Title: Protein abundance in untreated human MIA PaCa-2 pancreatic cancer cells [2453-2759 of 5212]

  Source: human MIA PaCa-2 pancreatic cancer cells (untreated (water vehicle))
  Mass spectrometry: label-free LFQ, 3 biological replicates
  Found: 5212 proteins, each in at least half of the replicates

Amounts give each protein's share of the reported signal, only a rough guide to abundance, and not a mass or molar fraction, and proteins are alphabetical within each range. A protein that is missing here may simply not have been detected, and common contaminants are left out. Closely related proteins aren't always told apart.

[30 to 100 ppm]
  AARSD1
  ABCB10
  ABCD3
  ACAA1
  ACAP2
  ACBD3
  ACO1
  ACOX1
  ACSF3
  ACYP1
  ADA
  ADAM9
  ADPRS
  AGFG1
  AGK
  AK3
  AKT1S1
  ANKFY1
  APOO
  APPL1
  ARHGEF2
  ARIH2
  ARL6IP4
  ARMC1
  ARMT1
  ATP13A1
  ATP6V0D1
  ATXN2
  BCKDK
  BCL10
  BIN1
  BMS1
  BORCS6
  BRK1
  BROX
  BUD31
  C11orf68
  CASP2
  CASP3
  CBL
  CCDC12
  CCDC50
  CCS
  CD320
  CDC34
  CDC42BPB
  CDK5
  CDK7
  CDKN2AIPNL
  CHID1
  CHMP7
  CNOT1
  COA3
  COPG2
  CRTAP
  CTCF
  CTPS2
  CYP51A1
  DCAF7
  DCAF8
  DDAH2
  DDI2
  DDX41
  DHX38
  DLGAP5
  DNAAF10
  DNAJB6
  DNASE2
  DNTTIP2
  ECHDC1
  EGFR
  EIF2B1
  ELMOD2
  ELOVL5
  ENY2
  ERAL1
  ERGIC1
  EXOSC7
  FAM114A2
  FBXO2
  FDFT1
  FHOD1
  FIP1L1
  FLOT1
  FNTA
  GABPA
  GALE
  GALNT2
  GBP2
  GINS4
  GLB1
  GLE1
  GLG1
  GLTP
  GNA11
  GNS
  GOLGB1
  GPATCH8
  GPN1
  GTF2E2
  HARS2
  HERC4
  HMCES
  HMMR
  HS1BP3
  HSF1
  ILVBL
  IMP4
  IMPA1
  INTS7
  IRF2BP1
  ISY1
  IVNS1ABP
  IWS1
  JMJD6
  KDM3B
  KIF2A
  LACTB2
  LAGE3
  LAMP2
  LGALS8
  LIMS1
  LSG1
  LUC7L
  LYPLAL1
  LZIC
  MAD1L1
  MAIP1
  MAP1S
  MARCHF5
  MAZ
  MED15
  METTL3
  METTL5
  MGST3
  MIA3
  MIPEP
  MMUT
  MOB3A
  MPZL1
  MRPL14
  MRPL15
  MRPL19
  MRPL2
  MRPL23
  MRPL38
  MRPL39
  MRPL40
  MRPL45
  MRPL9
  MRPS17
  MRPS18B
  MRRF
  MSI2
  MSTO1
  MYADM
  NCAPH
  NCK1
  NCSTN
  NDC1
  NDUFA9
  NDUFS8
  NELFB
  NFATC2IP
  NMI
  NOB1
  NOL3
  NOL6
  NOP14
  NPTN
  NUDCD1
  NUF2
  OCIAD1
  OSBPL8
  PAK4
  PC
  PCM1
  PDCD2L
  PDLIM4
  PI4KA
  PIGS
  PIH1D1
  PINX1
  PLCB3
  PLD3
  PMM2
  POLR1D
  POLR1E
  POLR2L
  POMP
  PON2
  PPHLN1
  PPIL3
  PPIL4
  PPM1B
  PPP3CB
  PPP6R1
  PRAG1
  PRCC
  PRKRA
  PRMT7
  PRPF38B
  PRPF39
  PSME3IP1
  PSMG4
  PTBP3
  PTER
  PTK2
  PTPN1
  PWP2
  QPCTL
  RAB11FIP5
  RABIF
  RANBP6
  RAP1A
  RBM15
  RCN2
  RELA
  REXO2
  RIF1
  RNF114
  RNF126
  RNF14
  RPAP3
  RPL7L1
  RPP38
  RPRD1A
  RRAGC
  RRAS
  RRP15
  RRS1
  RSRC2
  RTF1
  RTN1
  RWDD1
  SCAF4
  SCAF8
  SCO2
  SCRIB
  SCYL1
  SELENOH
  SEPTIN10
  SEPTIN5
  SEPTIN8
  SKIC8
  SLC25A22
  SMAD2
  SMAD4
  SMAD5
  SMAP1
  SMYD5
  SPCS1
  SPCS3
  SPEN
  SQOR
  SRA1
  STRN3
  STT3B
  STXBP3
  SUPT4H1
  SUPV3L1
  SUZ12
  TAPBP
  THUMPD1
  TIA1
  TIMM23/TIMM23B
  TIMM8B
  TM9SF2
  TM9SF4
  TMEM165
  TMEM70
  TNFRSF6B
  TONSL
  TRIM32
  TRMT1
  TRMT1L
  TSC22D1
  TSEN15
  TTC9C
  TTK
  TXNL4A
  UBE2G2
  UBE2H
  UBE3C
  UBR5
  UBXN4
  URI1
  USP36
  USP8
  UTP11
  UTP14A
  UTP15
  VIRMA
  VRK1
  WDR3
  WDR36
  WDR55
  XRCC1
  YLPM1
  YRDC
  YTHDC1
  YTHDF3
  ZC3H11A
  ZC3H18
  ZNF217
  ZPR1
  ZW10